## Map4k1 Mitogen-activated protein kinase kinase kinase kinase 1 in Mus musculus [P70218]

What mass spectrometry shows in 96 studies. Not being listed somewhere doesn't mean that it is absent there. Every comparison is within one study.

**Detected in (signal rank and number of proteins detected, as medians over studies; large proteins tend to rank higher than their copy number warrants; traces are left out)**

alveolar macrophages | #540 of 4000 (1 study)
activated B cells | #860 of 7800 (2 studies, 790 to 920)
spleen B cells | #880 of 5900 (2 studies, 800 to 970)
B cells | #950 of 6000 (3 studies, 820 to 960)
blood progenitor cells | #1500 of 8300 (1 study)
T cells | #1300 of 6100 (3 studies)
naive CD4+ T cells | #1200 of 4200 (2 studies, 1000 to 1400)
bone marrow inflammatory monocytes | #1500 of 6700 (1 study)
marginal zone B cells | #1300 of 4900 (1 study)
splenic marginal zone B cells | #1300 of 4900 (1 study)
Th2 cells | #1600 of 7200 (2 studies, 1400 to 1900)
bone marrow pro/pre-B cells | #1300 of 4200 (1 study)
MutuDC cells | #1700 of 6400 (1 study)
adipose tissue | #1800 of 6500 (1 study)
blood myeloid cells | #1900 of 6000 (1 study)
thymus | #2100 of 7800 (3 studies, 2000 to 3200)
naive CD8+ T cells | #1700 of 4700 (2 studies, 1200 to 2100)
γδT17 cells | #1900 of 6100 (1 study)
lung neutrophils | #1600 of 4200 (1 study)
cytotoxic T cells | #2000 of 6600 (5 studies, 1600 to 2300)
CD8+ T cells | #2100 of 6600 (13 studies, middle half 2000 to 2300)
Th17 cells | #2100 of 6000 (1 study)
bone marrow monocytes | #1700 of 4100 (1 study)
activated CD4+ T cells | #1900 of 4600 (2 studies, 1700 to 2000)
CD4+ T cells | #2400 of 6600 (8 studies, middle half 1900 to 2500)
spinal cord macrophages | #2700 of 8400 (1 study)
spleen T cells | #1700 of 3300 (1 study)
spleen | #2600 of 6600 (11 studies, middle half 1700 to 3700)
peritoneal exudate cells | #2200 of 4700 (1 study)
activated splenocytes | #2300 of 5000 (1 study)
AML cells | #2400 of 5600 (1 study)
pre-B cells | #1800 of 3000 (2 studies, 1700 to 1800)
T-cell blasts | #2200 of 4100 (1 study)
immortalized bone marrow-derived macrophages | #2400 of 5100 (1 study)
Hoxb8-derived neutrophils | #2100 of 3900 (1 study)
lineage-negative bone marrow cells | #2200 of 4000 (1 study)
Hoxb8 progenitor cells | #2400 of 4800 (1 study)
induced regulatory T cells | #2200 of 3800 (1 study)
BMA3.1A7 cells | #2700 of 5500 (1 study)
preMegE bone marrow progenitors | #2400 of 4200 (1 study)
lymph node T cells | #3200 of 7000 (1 study)
preCFU-E bone marrow progenitors | #2800 of 4400 (1 study)
peritoneal mast cells | #2900 of 4700 (1 study)
bone marrow neutrophils | #2800 of 4200 (1 study)
hematopoietic progenitor cells | #3600 of 6600 (1 study)
BV-2 cells | #3600 of 6200 (3 studies, 3500 to 4900)
bone marrow | #4000 of 7600 (2 studies, 3000 to 5100)
RAW264.7 cells | #3300 of 4900 (1 study)
bone marrow-derived macrophages | #4300 of 7800 (1 study)
J774A.1 cells | #3800 of 5900 (1 study)
forearm bone | #4300 of 6400 (1 study)
intestinal epithelial cells | #4700 of 7300 (1 study)
IMG microglial cells | #4800 of 7700 (2 studies, 4200 to 5500)

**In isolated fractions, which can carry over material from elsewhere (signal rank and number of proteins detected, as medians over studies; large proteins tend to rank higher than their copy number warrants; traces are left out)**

T-cell blasts, T-cell immunological synaptosomes | #790 of 3300 (1 study)
bone marrow, cytoplasm | #2000 of 7300 (1 study)

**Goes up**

4 weeks vs 1 week of age [spleen of C57BL/6J mice]: 2-fold (n=10)

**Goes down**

anti-CD40 + IL-4 (40 h) vs naive [B cells purified from lymph nodes of adult C57BL/6 mice]: 1.6-fold (n=3)
anti-IgM (40 h) vs naive [B cells purified from lymph nodes of adult C57BL/6 mice]: 1.9-fold (n=3)
anti-IgM + anti-CD40 (40 h) vs naive [B cells purified from lymph nodes of adult C57BL/6 mice]: 1.8-fold (n=3)
anti-IgM + anti-CD40 + IL-4 (40 h) vs naive [B cells purified from lymph nodes of adult C57BL/6 mice]: 1.6-fold (n=3)
anti-IgM + IL-4 (40 h) vs naive [B cells purified from lymph nodes of adult C57BL/6 mice]: 1.8-fold (n=3)
Compound 27 Elovl1 inhibitor (5 days) vs vehicle [cytoplasmic fraction of bone marrow cells from INR leukemic mice co-cultured with bone marrow endothelial cells]: 1.6-fold (n=3)
72 h of epiblast-like cell induction vs untreated [mouse embryonic stem cells (E14TG2a) differentiated towards epiblast-like cells]: 2.1-fold (n=4)
epiblast-like cells (48 h differentiation) vs naive embryonic stem cells, both wild type [epiblast-like cells differentiated for 48 h from mouse J1 embryonic stem cells vs naive mouse J1 embryonic stem cells cultured in 2i/LIF]: 1.8-fold (n=3)
bleomycin (21 days) vs PBS, in wild type [lung of adult C57BL/6J mice]: 1.4-fold (n=3)

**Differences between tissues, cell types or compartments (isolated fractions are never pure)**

TIS vs parental cell lysate [Mus musculus T-cell blasts]: 8.5-fold higher (n=3)
TIS vs parental cell lysate [Mus musculus T-cell blasts]: 2.3-fold higher (n=3)
exosomes vs parental cell lysate [Mus musculus T-cell blasts]: 1.8-fold higher (n=3)
thymus vs spleen [Mus musculus]: 1.9-fold lower (n=3)

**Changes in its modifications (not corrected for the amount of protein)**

S373 phosphorylation (P70218): ruxolitinib and EPO vs EPO alone, wild-type JAK2 [mouse Ba/F3 pro-B cells expressing JAK2]: 2.1-fold higher (n=4)
S375 phosphorylation (P70218): ruxolitinib and EPO vs EPO alone, wild-type JAK2 [mouse Ba/F3 pro-B cells expressing JAK2]: 2.2-fold higher (n=4)
S403 phosphorylation (P70218): 4OHT induction of cRAF-ErT2 (2 h) vs non-induced, both with DMSO [Erk1-knockout, Erk2-null mouse embryonic stem cells expressing analogue-sensitive Erk2 Q103A and inducible cRAF-ErT2]: 2.1-fold higher (n=3)
S403 phosphorylation (P70218): 1-NM-PP1 vs DMSO pretreatment, both with 4OHT induction [Erk1-knockout, Erk2-null mouse embryonic stem cells expressing analogue-sensitive Erk2 Q103A and inducible cRAF-ErT2]: 1.7-fold lower (n=3)
S405 phosphorylation (P70218): MEK inhibitor vs DMSO [mouse Ba/F3 pro-B cells expressing JAK2 V617F]: 2.4-fold lower (n=4)
S405 phosphorylation (P70218): 5 min of epiblast-like cell induction vs untreated [mouse embryonic stem cells (E14TG2a) differentiated towards epiblast-like cells]: 7.6-fold higher (n=4)
S405 phosphorylation (P70218): 30 min of epiblast-like cell induction vs untreated [mouse embryonic stem cells (E14TG2a) differentiated towards epiblast-like cells]: 11-fold higher (n=4)
S405 phosphorylation (P70218): 1 h of epiblast-like cell induction vs untreated [mouse embryonic stem cells (E14TG2a) differentiated towards epiblast-like cells]: 7.6-fold higher (n=4)
S405 phosphorylation (P70218): 4OHT induction of cRAF-ErT2 (2 h) vs non-induced, both with DMSO [Erk1-knockout, Erk2-null mouse embryonic stem cells expressing analogue-sensitive Erk2 Q103A and inducible cRAF-ErT2]: 2-fold higher (n=3)
S405 phosphorylation (P70218): 1-NM-PP1 vs DMSO pretreatment, both with 4OHT induction [Erk1-knockout, Erk2-null mouse embryonic stem cells expressing analogue-sensitive Erk2 Q103A and inducible cRAF-ErT2]: 1.6-fold lower (n=3)
S419 phosphorylation (P70218): quizartinib (1.5 h) vs untreated [mouse Ba/F3 cells expressing FLT3-ITD with the insertion in the juxtamembrane domain]: 3.1-fold lower (n=4)
S419 phosphorylation (P70218): 4OHT induction of cRAF-ErT2 (2 h) vs non-induced, both with DMSO [Erk1-knockout, Erk2-null mouse embryonic stem cells expressing analogue-sensitive Erk2 Q103A and inducible cRAF-ErT2]: 2.2-fold higher (n=3)
S419 phosphorylation (P70218): 1-NM-PP1 vs DMSO pretreatment, both with 4OHT induction [Erk1-knockout, Erk2-null mouse embryonic stem cells expressing analogue-sensitive Erk2 Q103A and inducible cRAF-ErT2]: 1.7-fold lower (n=3)